# SIGLEC16 (Sialic acid-binding Ig-like lectin 16) in Homo sapiens

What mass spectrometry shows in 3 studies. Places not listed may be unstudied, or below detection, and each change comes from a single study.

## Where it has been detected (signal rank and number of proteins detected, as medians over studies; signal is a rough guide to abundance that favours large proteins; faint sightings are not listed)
NCI-H1975 cells | no. 5500 of 7900 (1 study)

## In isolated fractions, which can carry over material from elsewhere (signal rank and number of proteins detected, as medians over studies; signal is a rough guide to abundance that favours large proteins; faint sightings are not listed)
angular gyrus, sarkosyl-insoluble fraction | no. 1100 of 4000 (1 study)

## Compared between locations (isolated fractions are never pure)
extracellular vesicles vs neat plasma — Homo sapiens blood plasma — 2× higher (n=2, technical repeats)